Title: ndufs8a (NADH dehydrogenase [ubiquinone] iron-sulfur protein 8, mitochondrial), Danio rerio [Q6P0T0]

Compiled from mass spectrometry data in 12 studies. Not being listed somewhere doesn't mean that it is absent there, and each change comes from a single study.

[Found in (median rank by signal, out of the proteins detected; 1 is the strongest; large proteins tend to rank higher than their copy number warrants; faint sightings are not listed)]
ventricle | rank 210 of 5000 (1 study)
atrium | rank 330 of 5300 (1 study)
heart atrium | rank 260 of 830 (1 study)
endothelial cells | rank 440 of 2000 (1 study)
heart | rank 400 of 1200 (1 study)
tectum and habenula | rank 360 of 720 (1 study)
larva | rank 510 of 1300 (1 study)
sperm | rank 1000 of 4700 (1 study)
liver | rank 1300 of 5200 (1 study)
larval trunk | rank 1400 of 5700 (1 study)
embryo | rank 1100 of 3800 (1 study)
PAC2 cells | rank 2400 of 6400 (1 study)
eye | rank 1800 of 2700 (1 study)

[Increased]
day 14 (stationary phase) vs day 8 (exponential phase), in zebrafish PAC2 embryonic cell line cultured cells: 1.7× (n=4)